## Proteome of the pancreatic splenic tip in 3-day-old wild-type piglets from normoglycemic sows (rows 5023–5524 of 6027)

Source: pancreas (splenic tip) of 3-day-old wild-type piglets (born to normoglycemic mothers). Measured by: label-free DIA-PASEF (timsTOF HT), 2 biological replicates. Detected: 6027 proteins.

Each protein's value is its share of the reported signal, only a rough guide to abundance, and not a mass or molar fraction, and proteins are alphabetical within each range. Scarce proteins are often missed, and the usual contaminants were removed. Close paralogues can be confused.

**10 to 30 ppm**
  A0A287AA42 (Ig-like domain-containing protein)
  AAR2 (Protein AAR2 homolog)
  ABCB10 (ATP binding cassette subfamily B member 10)
  ABCC6 (ABC-type glutathione-S-conjugate transporter)
  ABCC8 (ATP binding cassette subfamily C member 8)
  AEBP1 (AE binding protein 1)
  ANKIB1 (RBR-type E3 ubiquitin transferase)
  ANO6 (Anoctamin)
  APOD (Apolipoprotein D)
  ARHGAP8 (Rho GTPase activating protein 8)
  ARHGEF17 (Rho guanine nucleotide exchange factor 17)
  BCAS3 (BCAS3 microtubule associated cell migration factor)
  BORCS7 (BLOC-1-related complex subunit 7)
  BRD8 (Bromodomain containing 8)
  BTAF1 (B-TFIID TATA-box binding protein associated factor 1)
  CAMK1 (Calcium/calmodulin dependent protein kinase I)
  CCDC186 (Coiled-coil domain containing 186)
  CD248 (CD248 molecule)
  CDC42EP2 (Cdc42 effector protein 2)
  CHAF1B (Chromatin assembly factor 1 subunit B)
  CHPF (Hexosyltransferase)
  CNOT7 (CCR4-NOT transcription complex subunit 7)
  COLEC12 (Collectin-12)
  COX4I2 (Cytochrome c oxidase subunit 4)
  CTU1 (Cytoplasmic tRNA 2-thiolation protein 1)
  DAXX (Death domain-associated protein 6)
  DCTD (dCMP deaminase)
  DDX52 (Probable ATP-dependent RNA helicase DDX52)
  DIP2C (Disco interacting C)
  DLG5 (Discs large MAGUK scaffold protein 5)
  DNTTIP1 (Deoxynucleotidyltransferase terminal-interacting protein 1)
  EAPP (E2F associated phosphoprotein)
  EHMT2 (Euchromatic histone lysine methyltransferase 2)
  EML3 (EMAP like 3)
  ESM1 (Endothelial cell specific molecule 1)
  FAM120C (Family with sequence similarity 120C)
  FAM174B (Family with sequence similarity 174 member B)
  FAM91A1 (Family with sequence similarity 91 member A1)
  FANCD2 (FA complementation group D2)
  FERMT1 (FERM domain containing kindlin 1)
  FHL3 (Four and a half LIM domains 3)
  FYTTD1 (UAP56-interacting factor)
  GATB (Glutamyl-tRNA(Gln) amidotransferase subunit B, mitochondrial)
  HAUS5 (HAUS augmin like complex subunit 5)
  HPGD (15-hydroxyprostaglandin dehydrogenase)
  IDNK (Gluconokinase)
  IFT27 (Intraflagellar transport 27)
  IGFALS (Acid-labile subunit)
  IGSF8 (Immunoglobulin superfamily member 8)
  INF2 (Inverted formin-2)
  IRF2BPL (Interferon regulatory factor 2 binding protein like)
  KAT8 (Histone acetyltransferase)
  KDM1B (Lysine demethylase 1B)
  KIF1C (Kinesin family member 1C)
  KPTN (Kaptin, actin binding protein)
  LOC100158011 (BPTI/Kunitz inhibitor domain-containing protein)
  LUZP1 (Leucine zipper protein 1)
  MAP1LC3B (Microtubule associated protein 1 light chain 3 beta)
  MAST3 (non-specific serine/threonine protein kinase)
  MATK (Tyrosine-protein kinase)
  METTL3 (mRNA m(6)A methyltransferase)
  MGA (MAX dimerization protein MGA)
  MTIF3 (Mitochondrial translational initiation factor 3)
  MTMR6 (phosphatidylinositol-3-phosphatase)
  MTUS1 (Microtubule associated scaffold protein 1)
  MYO5A (Myosin VA)
  MYO9B (Myosin IXB)
  NAA16 (Uncharacterized protein)
  NHLRC3 (NHL repeat containing 3)
  NOL8 (Nucleolar protein 8)
  NOVA2 (NOVA alternative splicing regulator 2)
  NPC2 (NPC intracellular cholesterol transporter 2)
  OLFML3 (Olfactomedin like 3)
  PARD3B (Par-3 family cell polarity regulator beta)
  PGAP1 (GPI inositol-deacylase)
  PGM2L1 (Phosphoglucomutase 2 like 1)
  PHC3 (Polyhomeotic homolog 3)
  PIK3R4 (non-specific serine/threonine protein kinase)
  POLR3K (DNA-directed RNA polymerase III subunit RPC10)
  POP4 (Ribonuclease P protein subunit p29)
  PPP1R11 (E3 ubiquitin-protein ligase PPP1R11)
  PRKACB (cAMP-dependent protein kinase catalytic subunit beta)
  PTDSS2 (Phosphatidylserine synthase)
  PTPRK (protein-tyrosine-phosphatase)
  PTPRN2 (Protein tyrosine phosphatase receptor type N2)
  PUS7L (Pseudouridine synthase 7 like)
  PWWP3A (PWWP domain containing 3A, DNA repair factor)
  PWWP3B (PWWP domain containing 3B)
  RASIP1 (Ras interacting protein 1)
  RNASET2 (Ribonuclease T2)
  RNF31 (RBR-type E3 ubiquitin transferase)
  RPH3AL (Rabphilin 3A like (without C2 domains))
  SENP3 (SUMO specific peptidase 3)
  SERINC3 (Serine incorporator 3)
  SERPINA7 (Thyroxine-binding globulin)
  SERPINB10 (Serpin B10)
  SH3BP5L (SH3 domain-binding protein 5)
  SHARPIN (SHANK associated RH domain interactor)
  SIK3 (non-specific serine/threonine protein kinase)
  SLC25A27 (Solute carrier family 25 member 27)
  SLC35A3 (UDP-N-acetylglucosamine transporter)
  SPAST (Spastin)
  SPINT2 (Serine peptidase inhibitor, Kunitz type 2)
  SSBP2 (Single stranded DNA binding protein 2)
  STK16 (non-specific serine/threonine protein kinase)
  STRADA (STE20-related kinase adapter protein alpha)
  SYT5 (Synaptotagmin 5)
  TAF9 (TATA-box binding protein associated factor 9)
  TAOK1 (non-specific serine/threonine protein kinase)
  TBC1D22A (TBC1 domain family member 22A)
  TCF12 (Transcription factor 12)
  TDP1 (Tyrosyl-DNA phosphodiesterase 1)
  TEAD1 (TEA domain transcription factor 1)
  TEX2 (Testis expressed 2)
  TGFBR3 (Transforming growth factor beta receptor type 3)
  TJP3 (Tight junction protein 3)
  TMEM65 (Transmembrane protein 65)
  TNFAIP2 (TNF alpha induced protein 2)
  TP53BP2 (Apoptosis-stimulating of p53 protein 2 isoform 1)
  TPX2 (TPX2 microtubule nucleation factor)
  TRAF3 (TNF receptor-associated factor)
  TRIP12 (E3 ubiquitin-protein ligase)
  TRIP13 (Pachytene checkpoint protein 2 homolog)
  TTC21B (Tetratricopeptide repeat domain 21B)
  UNK (RING finger protein unkempt homolog)
  URB2 (URB2 ribosome biosis homolog)
  WDR74 (WD repeat domain 74)
  ZNF330 (Zinc finger protein 330)

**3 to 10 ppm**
  A0A286ZK70 (Tankyrase 1-binding protein C-terminal domain-containing protein)
  A0A287ALF1 (Unconventional myosin-XV)
  ABCA9 (ATP binding cassette subfamily A member 9)
  ABCB6 (ATP-binding cassette sub-family B member 6)
  ABCC1 (Multidrug resistance-associated protein 1)
  ABCC3 (ABC-type glutathione-S-conjugate transporter)
  ABL2 (Tyrosine-protein kinase)
  ACBD6 (Acyl-CoA-binding domain-containing protein 6)
  ACOX3 (Acyl-coenzyme A oxidase)
  ACSL4 (long-chain-fatty-acid--CoA ligase)
  ADAT1 (tRNA-specific adenosine deaminase 1)
  ADGRA2 (Adhesion G protein-coupled receptor A2)
  AFTPH (Aftiphilin)
  ALDH1B1 (Aldehyde dehydrogenase X, mitochondrial)
  ALOX15 (Polyunsaturated fatty acid lipoxygenase ALOX15)
  AMOTL1 (Angiomotin like 1)
  ANKRD27 (Ankyrin repeat domain 27)
  ANXA13 (Annexin)
  ANXA8 (Annexin)
  AP4B1 (AP complex subunit beta)
  APAF1 (Apoptotic protease-activating factor 1)
  ARAP1 (ArfGAP with RhoGAP domain, ankyrin repeat and PH domain 1)
  ARG1 (Arginase-1)
  ARHGAP12 (Rho GTPase activating protein 12)
  ARID2 (AT-rich interaction domain 2)
  ARID4A (AT-rich interaction domain 4A)
  ARL15 (ADP ribosylation factor like GTPase 15)
  ARMT1 (Sugar phosphate phosphatase)
  ATG2A (Autophagy related 2A)
  BACH1 (BTB domain and CNC homolog 1)
  BAIAP2 (BAR/IMD domain-containing adapter protein 2)
  BICD2 (BICD cargo adaptor 2)
  BLTP1 (Bridge-like lipid transfer protein family member 1)
  BMI1 (Polycomb complex protein BMI-1)
  BMS1 (BMS1 ribosome biosis factor)
  BORCS5 (BLOC-1-related complex subunit 5)
  BRAP (BRCA1 associated protein)
  C14H1orf198 (Chromosome 14 C1orf198 homolog)
  C1GALT1 (Glycoprotein-N-acetylgalactosamine 3-beta-galactosyltransferase 1)
  C1QBP (Complement component 1 Q subcomponent-binding protein, mitochondrial)
  CA3 (Carbonic anhydrase 3)
  CACTIN (Splicing factor Cactin)
  CAPN5 (Calpain 5)
  CASP8 (Caspase-8)
  CASTOR1 (Cytosolic arginine sensor for mTORC1 subunit 1)
  CCDC91 (Coiled-coil domain containing 91)
  CCM2 (CCM2 scaffold protein)
  CD58 (CD58 molecule)
  CD99L2 (CD99 antigen-like protein 2)
  CDAN1 (Codanin 1)
  CDC27 (Cell division cycle protein 27 homolog)
  CDC42BPA (non-specific serine/threonine protein kinase)
  CDC42BPG (non-specific serine/threonine protein kinase)
  CDH16 (Cadherin 16)
  CDK13 (Cyclin dependent kinase 13)
  CES1 (Carboxylic ester hydrolase)
  CLEC14A (C-type lectin domain containing 14A)
  CLEC16A (C-type lectin domain containing 16A)
  COL5A1 (Collagen type V alpha 1 chain)
  CORO2B (Coronin)
  CPNE8 (Copine 8)
  CRTC1 (CREB regulated transcription coactivator 1)
  CRYBA2 (Beta-crystallin A2)
  CSGALNACT2 (Hexosyltransferase)
  CSNK1G3 (Casein kinase I isoform gamma-3)
  CWC25 (CWC25 spliceosome associated protein homolog)
  CWC27 (Spliceosome-associated protein CWC27 homolog)
  CYP2J33 (Cytochrome P450 2J2)
  CYTH1 (Cytohesin 1)
  DAB2IP (DAB2 interacting protein)
  DCDC2 (Doublecortin domain containing 2)
  DDR1 (Tyrosine-protein kinase receptor)
  DDX59 (RNA helicase)
  DENND11 (DENN domain-containing protein 11)
  DENND5B (DENN domain containing 5B)
  DFFA (DNA fragmentation factor subunit alpha)
  DGCR6L (Uncharacterized protein)
  DHX32 (DEAH-box helicase 32 (putative))
  DHX35 (RNA helicase)
  DHX38 (RNA helicase)
  DHX40 (RNA helicase)
  DIAPH2 (Diaphanous related formin 2)
  DIPK2A (Divergent protein kinase domain 2A)
  DLGAP5 (DLG associated protein 5)
  DMAP1 (DNA methyltransferase 1-associated protein 1)
  DNASE2 (Deoxyribonuclease-2-alpha)
  DPH1 (2-(3-amino-3-carboxypropyl)histidine synthase subunit 1)
  DPP8 (dipeptidyl-peptidase IV)
  DTNBP1 (Dystrobrevin binding protein 1)
  DUS2 (Dihydrouridine synthase 2)
  EDEM2 (alpha-1,2-Mannosidase)
  ELMO1 (Engulfment and cell motility 1)
  ENGASE (mannosyl-glycoprotein endo-beta-N-acetylglucosaminidase)
  ENPP4 (bis(5'-adenosyl)-triphosphatase)
  EPHA2 (receptor protein-tyrosine kinase)
  EPM2AIP1 (EPM2A interacting protein 1)
  ERAP2 (Aminopeptidase)
  ERBB2 (Receptor protein-tyrosine kinase)
  ESPN (Espin)
  EXT1 (Exostosin glycosyltransferase 1)
  EXTL3 (Exostosin like glycosyltransferase 3)
  F10 (Coagulation factor X)
  F13B (Coagulation factor XIII B chain)
  F8A1 (Factor VIII intron 22 protein)
  FAAP100 (FA core complex associated protein 100)
  FAM120B (Family with sequence similarity 120B)
  FAM177A1 (Family with sequence similarity 177 member A1)
  FAM241A (Family with sequence similarity 241 member A)
  FAP (Fibroblast activation protein alpha)
  FBXL20 (F-box and leucine rich repeat protein 20)
  FBXO30 (F-box protein 30)
  FBXW8 (F-box and WD repeat domain containing 8)
  FERMT3 (FERM domain containing kindlin 3)
  FGGY (FGGY carbohydrate kinase domain containing)
  FHL2 (Four and a half LIM domains 2)
  FMO5 (Flavin-containing monooxygenase)
  FOXP4 (Forkhead box P4)
  FSTL1 (Follistatin-related protein 1)
  FURIN (furin)
  FUT4 (Fucosyltransferase)
  GALC (Galactocerebrosidase)
  GATA6 (GATA binding protein 6)
  GATAD1 (GATA zinc finger domain-containing protein 1)
  GCKR (Glucokinase regulator)
  GGT5 (Glutathione hydrolase)
  GHDC (GH3 domain containing)
  GINS1 (DNA replication complex GINS protein PSF1)
  GINS2 (DNA replication complex GINS protein PSF2)
  GINS4 (DNA replication complex GINS protein SLD5)
  GLDC (Glycine cleavage system P protein)
  GOSR2 (Golgi SNAP receptor complex member 2)
  GPAT4 (Glycerol-3-phosphate acyltransferase 4)
  GPATCH1 (G-patch domain containing 1)
  GPC1 (Glypican-1)
  GSDMD (Gasdermin D)
  HDAC7 (Histone deacetylase)
  HELZ (Helicase with zinc finger)
  HIF1AN (Hypoxia inducible factor 1 subunit alpha inhibitor)
  HMG20A (High mobility group protein 20A)
  HSD17B6 (Hydroxysteroid 17-beta dehydrogenase 6)
  ICAM1 (Intercellular adhesion molecule 1)
  IFT122 (Intraflagellar transport protein 122 homolog)
  IL33 (Interleukin-33)
  INPP1 (inositol-1,4-bisphosphate 1-phosphatase)
  INTS14 (Integrator complex subunit 14)
  INTS8 (Integrator complex subunit 8)
  IRAK4 (Interleukin-1 receptor-associated kinase 4)
  IRF6 (Interferon regulatory factor 6)
  ISG20L2 (Interferon stimulated exonuclease 20 like 2)
  ITGB2 (Integrin beta)
  ITGB3 (Integrin beta)
  ITGB4 (Integrin beta)
  ITPRID2 (ITPR interacting domain containing 2)
  IVNS1ABP (Influenza virus NS1A binding protein)
  KCNJ8 (ATP-sensitive inward rectifier potassium channel 8)
  KDM4A ([histone H3]-trimethyl-L-lysine(9) demethylase)
  KDM5C ([histone H3]-trimethyl-L-lysine(4) demethylase)
  KEAP1 (Kelch-like ECH-associated protein 1)
  KIF16B (Kinesin family member 16B)
  KIF2C (Kinesin-like protein)
  KIF3A (Kinesin-like protein)
  LARP1B (La ribonucleoprotein 1B)
  LENG8 (Leukocyte receptor cluster member 8)
  LGALS8 (Galectin)
  LIMS2 (LIM and senescent cell antigen-like-containing domain protein)
  LIN9 (Lin-9 DREAM MuvB core complex component)
  LMTK2 (Lemur tyrosine kinase 2)
  LOC100154423 (Protein associated with ABC transporters)
  LOC100625207 (ubiquitinyl hydrolase 1)
  LOC641352 (Caspase-14)
  LRCH3 (Leucine rich repeats and calponin homology domain containing 3)
  LRWD1 (Leucine-rich repeat and WD repeat-containing protein 1)
  LZIC (Protein LZIC)
  MACO1 (Macoilin)
  MAEA (E3 ubiquitin-protein transferase MAEA)
  MAGED1 (Melanoma-associated antigen D1)
  MAGI1 (Membrane associated guanylate kinase, WW and PDZ domain containing 1)
  MAGI3 (Membrane-associated guanylate kinase, WW and PDZ domain-containing protein 3)
  MAGOH (Mago homolog, exon junction complex subunit)
  MAP1A (Microtubule associated protein 1A)
  MAP2K6 (mitogen-activated protein kinase kinase)
  MAT1A (S-adenosylmethionine synthase)
  MATN2 (Matrilin 2)
  MBOAT2 (Membrane bound O-acyltransferase domain containing 2)
  MED12 (Mediator complex subunit 12)
  MED13 (Mediator of RNA polymerase II transcription subunit 13)
  MED15 (Mediator complex subunit 15)
  MED27 (Mediator of RNA polymerase II transcription subunit 27)
  MED9 (Mediator of RNA polymerase II transcription subunit 9)
  MET (Hepatocyte growth factor receptor)
  MGAT4A (Alpha-1,3-mannosyl-glycoprotein 4-beta-N-acetylglucosaminyltransferase A)
  MICAL3 (F-actin monooxygenase)
  MICU1 (Calcium uptake protein 1, mitochondrial)
  MICU2 (Calcium uptake protein 2, mitochondrial)
  MIEF1 (Mitochondrial elongation factor 1)
  MINK1 (non-specific serine/threonine protein kinase)
  MMRN2 (Multimerin 2)
  MNX1 (Motor neuron and pancreas homeobox 1)
  MORC2 (MORC family CW-type zinc finger 2)
  MORF4L1 (Mortality factor 4 like 1)
  MPDZ (Multiple PDZ domain crumbs cell polarity complex component)
  MPV17L2 (Mpv17-like protein 2)
  MRPL20 (39S ribosomal protein L20, mitochondrial isoform 1)
  MSTO1 (Protein misato homolog 1)
  MTMR1 (Phosphatidylinositol-3,5-bisphosphate 3-phosphatase)
  MTMR10 (Myotubularin related protein 10)
  MTMR14 (Myotubularin related protein 14)
  MTMR3 (protein-tyrosine-phosphatase)
  MTPAP (Mitochondrial poly(A) polymerase)
  MYADM (Myeloid associated differentiation marker)
  NCALD (Neurocalcin-delta)
  NDOR1 (NADPH-dependent diflavin oxidoreductase 1)
  NEIL2 (DNA-(apurinic or apyrimidinic site) lyase)
  NEO1 (Neogenin 1)
  NGFR (Nerve growth factor receptor)
  NGLY1 (Peptide-N(4)-(N-acetyl-beta-glucosaminyl)asparagine amidase)
  NIPBL (Nipped-B protein)
  NMRAL1 (NmrA-like family domain-containing protein 1)
  NOL9 (Nucleolar protein 9)
  NOP9 (NOP9 nucleolar protein)
  NSD2 (Nuclear receptor binding SET domain protein 2)
  NUDT14 (Nudix hydrolase 14)
  NUS1 (ditrans,polycis-polyprenyl diphosphate synthase [(2E,6E)-farnesyldiphosphate specific])
  NXN (Nucleoredoxin)
  OGFOD1 (Prolyl 3-hydroxylase OGFOD1)
  ORC5 (Origin recognition complex subunit 5)
  OSBPL8 (Oxysterol-binding protein)
  OXNAD1 (Oxidoreductase NAD-binding domain-containing protein 1)
  PAH (phenylalanine 4-monooxygenase)
  PAK3 (Serine/threonine-protein kinase PAK 3)
  PAPPA2 (Pappalysin 2)
  PARN (Poly(A)-specific ribonuclease PARN)
  PARP4 (Poly [ADP-ribose] polymerase)
  PATZ1 (POZ/BTB and AT hook containing zinc finger 1)
  PAXBP1 (PAX3 and PAX7 binding protein 1)
  PBX1 (Uncharacterized protein)
  PDF (Peptide deformylase)
  PEG10 (Paternally expressed 10)
  PENK (Proenkephalin-A)
  PEX16 (Peroxisomal membrane protein PEX16)
  PF4 (Platelet factor 4)
  PGGT1B (Protein geranylgeranyltransferase type I subunit beta)
  PGLYRP2 (N-acetylmuramoyl-L-alanine amidase)
  PGPEP1 (Pyroglutamyl-peptidase I)
  PGS1 (CDP-diacylglycerol--glycerol-3-phosphate 3-phosphatidyltransferase)
  PHF23 (PHD finger protein 23)
  PHLDB1 (Pleckstrin homology like domain family B member 1)
  PHYHD1 (Phytanoyl-CoA dioxygenase domain-containing protein 1)
  PIAS4 (Protein inhibitor of activated STAT 4)
  PIK3C2A (Phosphatidylinositol-4-phosphate 3-kinase catalytic subunit type 2 alpha)
  PKLR (Pyruvate kinase)
  PLAT (Tissue-type plasminogen activator)
  PLCG2 (1-phosphatidylinositol 4,5-bisphosphate phosphodiesterase gamma)
  PLTP (Phospholipid transfer protein)
  PLXNA1 (Plexin A1)
  PM20D1 (N-fatty-acyl-amino acid synthase/hydrolase PM20D1)
  POGLUT3 (KDEL motif-containing protein 2)
  POT1 (Protection of telomeres protein 1)
  PPFIBP2 (PPFIA binding protein 2)
  PPM1H (Protein phosphatase 1H)
  PPP6R1 (Protein phosphatase 6 regulatory subunit 1)
  PRMT7 (Protein arginine N-methyltransferase)
  PRODH2 (Proline dehydrogenase)
  PSMB8 (Proteasome subunit beta)
  PTPN3 (Tyrosine-protein phosphatase non-receptor type)
  PTPRM (protein-tyrosine-phosphatase)
  RABEPK (Rab9 effector protein with kelch motifs)
  RALGAPA1 (Ral GTPase activating protein catalytic subunit alpha 1)
  RANBP17 (RAN binding protein 17)
  RANGRF (RAN guanine nucleotide release factor)
  RAP2C (Ras-related protein Rap-2)
  RBM15B (Putative RNA-binding protein 15B)
  RBM23 (RNA binding motif protein 23)
  RBSN (Rabenosyn, RAB effector)
  RECK (Reversion inducing cysteine rich protein with kazal motifs)
  RGL2 (Ral guanine nucleotide dissociation stimulator like 2)
  RMC1 (Regulator of MON1-CCZ1)
  RNF123 (RING-type E3 ubiquitin transferase)
  RNF146 (E3 ubiquitin-protein ligase)
  RRAS (RAS related)
  RSBN1 (Round spermatid basic protein 1)
  RSL24D1 (Probable ribosome biogenesis protein RLP24)
  RXRA (Retinoic acid receptor RXR)
  SBSPON (Somatomedin B and thrombospondin type 1 domain containing)
  SCARB1 (Scavenger receptor class B member 1)
  SCG3 (Secretogranin-3)
  SDAD1 (Protein SDA1)
  SDF4 (45 kDa calcium-binding protein)
  SELENOO (Selenoprotein O)
  SELP (p-selectin)
  SEMA4D (Semaphorin 4D)
  SENP7 (SUMO specific peptidase 7)
  SERPINB8 (Serpin B8 isoform a)
  SETD1A (SET domain containing 1A, histone lysine methyltransferase)
  SIAE (Sialic acid acetylesterase)
  SLC18A1 (Solute carrier family 18 member A1)
  SLC25A16 (Graves disease carrier protein isoform a)
  SLC28A3 (Sodium/nucleoside cotransporter)
  SLC30A6 (Solute carrier family 30 member 6)
  SLC43A1 (Solute carrier family 43 member 1)
  SLC7A8 (Large neutral amino acids transporter small subunit 2)
  SMARCA1 (SWI/SNF related, matrix associated, actin dependent regulator of chromatin, subfamily a, member 1)
  SNX17 (Sorting nexin-17)
  SPP2 (Secreted phosphoprotein 24)
  SRPK2 (non-specific serine/threonine protein kinase)
  STK38 (Serine/threonine kinase 38)
  SULT1C4 (Sulfotransferase)
  SYNPO (Synaptopodin)
  TAF4 (TATA-box binding protein associated factor 4)
  TAGLN3 (Transgelin-3)
  TAP1 (ABC-type antigen peptide transporter)
  TBCK (TBC1 domain containing kinase)
  TCN2 (Transcobalamin-2)
  TCP11L1 (T-complex 11 like 1)
  TCP11L2 (T-complex 11 like 2)
  TECPR1 (Tectonin beta-propeller repeat containing 1)
  TELO2 (Telomere length regulation protein TEL2 homolog)
  TERF1 (Telomeric repeat-binding factor)
  TFE3 (Transcription factor E3 isoform 1)
  THBS3 (Thrombospondin 3)
  TIRAP (Toll/interleukin-1 receptor domain-containing adapter protein)
  TLK2 (Tousled like kinase 2)
  TMEM106B (Transmembrane protein 106B)
  TMEM259 (Transmembrane protein 259)
  TMOD2 (Tropomodulin 2)
  TMX4 (Thioredoxin related transmembrane protein 4)
  TNFAIP3 (ubiquitinyl hydrolase 1)
  TNRC6B (Trinucleotide repeat containing adaptor 6B)
  TRAF2 (TNF receptor-associated factor)
  TRAPPC4 (Trafficking protein particle complex subunit 4)
  TRIM24 (Transcription intermediary factor 1-alpha isoform X1)
  TRIM32 (RING-type E3 ubiquitin transferase)
  TRIM47 (Tripartite motif containing 47)
  TRIM65 (Tripartite motif containing 65)
  TRIM71 (E3 ubiquitin-protein ligase TRIM71)
  TTC7A (Tetratricopeptide repeat domain 7A)
  TTI1 (TELO2 interacting protein 1)
  TYW5 (tRNA wybutosine-synthesizing protein 5)
  UBE2F (UBC core domain-containing protein)
  UBE2Q2 (Ubiquitin conjugating enzyme E2 Q2)
  UBE2W (N-terminal E2 ubiquitin-conjugating enzyme)
  UBR2 (E3 ubiquitin-protein ligase)
  UPF3B (UPF3B regulator of nonsense mediated mRNA decay)
  UPP1 (Uridine phosphorylase)
  USP25 (ubiquitinyl hydrolase 1)
  USP38 (Ubiquitin specific peptidase 38)
  UTP23 (UTP23 small subunit processome component)
  UTP25 (U3 small nucleolar RNA-associated protein 25 homolog)
  VAT1L (Vesicle amine transport 1 like)
  VILL (Villin like)
  VPS13B (Vacuolar protein sorting 13 homolog B)
  VRK1 (non-specific serine/threonine protein kinase)
  VRK2 (non-specific serine/threonine protein kinase)
  VWA5B2 (von Willebrand factor A domain containing 5B2)
  WDR76 (WD repeat-containing protein 76)
  WIPF1 (WH2 domain-containing protein)
  XDH (Xanthine dehydrogenase/oxidase)
  XPC (XPC complex subunit, DNA damage recognition and repair factor)
  XYLB (Xylulose kinase)
  YEATS2 (YEATS domain containing 2)
  YPEL5 (Protein yippee-like)
  ZBED1 (Zinc finger BED domain-containing protein 1)
  ZC2HC1A (Zinc finger C2HC-type containing 1A)
  ZCCHC7 (Zinc finger CCHC domain-containing protein 7)
  ZFAND1 (AN1-type zinc finger protein 1)
  ZFYVE9 (Zinc finger FYVE domain-containing protein)
  ZMYM2 (Zinc finger MYM-type containing 2)
  ZNF16 (Zinc finger protein 16)
  ZNF22 (Zinc finger protein 22)
  ZNF281 (Zinc finger protein 281)
  ZNF346 (Zinc finger protein 346)
  ZNF784 (Zinc finger protein 784)
  ZNFX1 (Zinc finger NFX1-type containing 1)
  ZSWIM7 (Zinc finger SWIM domain-containing protein 7)